**Polar metabolites in whole brain of newborn male Swiss Webster mice (prenatal saline controls)**

Whole brains were taken from male Swiss Webster mouse pups 24 hours after birth and profiled for small polar molecules by HILIC liquid chromatography–mass spectrometry in positive ion mode. The pups' mothers received subcutaneous saline injections twice daily from gestational day 14 until delivery. They served as controls in a study of excess prenatal methionine, a methyl donor that feeds the one-carbon cycle.

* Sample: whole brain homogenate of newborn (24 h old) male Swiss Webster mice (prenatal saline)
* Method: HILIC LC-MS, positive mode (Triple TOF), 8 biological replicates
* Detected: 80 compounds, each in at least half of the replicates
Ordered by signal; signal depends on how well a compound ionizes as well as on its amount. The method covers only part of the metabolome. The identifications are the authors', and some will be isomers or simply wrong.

| rank | compound |
| --- | --- |
| 1 | Choline |
| 2 | Creatine |
| 3 | Carnitine |
| 4 | Nicotinamide |
| 5 | Betaine |
| 6 | Pantothenic acid |
| 7 | Inosine |
| 8 | Taurine |
| 9 | 5'-Methylthioadenosine |
| 10 | Glutamine |
| 11 | Glutamic acid |
| 12 | CAR 2:0 |
| 13 | Creatinine |
| 14 | N6,N6,N6-Trimethyllysine |
| 15 | N-Acetylaspartylglutamic acid |
| 16 | Phenylalanine |
| 17 | 7alpha-Hydroxycholesterol |
| 18 | 3'-AMP |
| 19 | Adenine |
| 20 | N-Propionylglycine |
| 21 | CAR 5:0;OH |
| 22 | Citrulline |
| 23 | CAR 5:0 |
| 24 | UMP |
| 25 | CAR 3:0 |
| 26 | UDP-N-acetylglucosamine |
| 27 | Trigonelline |
| 28 | Indole-3-lactic acid |
| 29 | Proline |
| 30 | SDMA |
| 31 | Urocanic acid |
| 32 | CDP-choline |
| 33 | AMP |
| 34 | Guanosine |
| 35 | 1-Methylnicotinamide |
| 36 | Adenosine |
| 37 | 1-Methyladenosine |
| 38 | N1-Methyl-2-pyridone-5-carboxamide |
| 39 | 7-Methylguanine |
| 40 | Tryptophan |
| 41 | Pyrrole-2-carboxylic acid |
| 42 | Stachydrine |
| 43 | Methionine sulfoxide |
| 44 | Cytidine |
| 45 | Aspartic acid |
| 46 | 4-Guanidinobutyric acid |
| 47 | Threonine |
| 48 | Isoleucine |
| 49 | NAD+ |
| 50 | N-Acetylalanine |
| 51 | Cystathionine |
| 52 | 1-Methylhistamine |
| 53 | Succinic acid |
| 54 | Deoxycytidine |
| 55 | Methionine |
| 56 | CAR 4:0;OH |
| 57 | gamma-Glutamylglutamic acid |
| 58 | S-Adenosylhomocysteine |
| 59 | 3-Aminoisobutyric acid |
| 60 | CMP |
| 61 | Pro-Gln |
| 62 | Ergothioneine |
| 63 | S-Adenosylmethionine |
| 64 | Betaine aldehyde |
| 65 | Guanine |
| 66 | Uridine |
| 67 | 1-Methylguanosine |
| 68 | 4-Acetamidobutyric acid |
| 69 | gamma-Glutamylglutamine |
| 70 | Biliverdin |
| 71 | Serine |
| 72 | Hypoxanthine |
| 73 | N8-Acetylspermidine |
| 74 | CAR 16:0 |
| 75 | Carnosine |
| 76 | Malonylcarnitine |
| 77 | Tyrosine |
| 78 | Sarcosine |
| 79 | Phenylacetylglutamine |
| 80 | Kynurenine |

Choline, creatine and carnitine lead the list, with nicotinamide and betaine next, which fits the large pools of osmolytes and energy buffers in neonatal brain. Intermediates of the methionine cycle and transsulfuration, including 5'-methylthioadenosine, S-adenosylhomocysteine, methionine and cystathionine, are detected at lower intensities. Intensities in positive mode depend strongly on how well each compound ionizes, so ranks do not reflect true concentrations.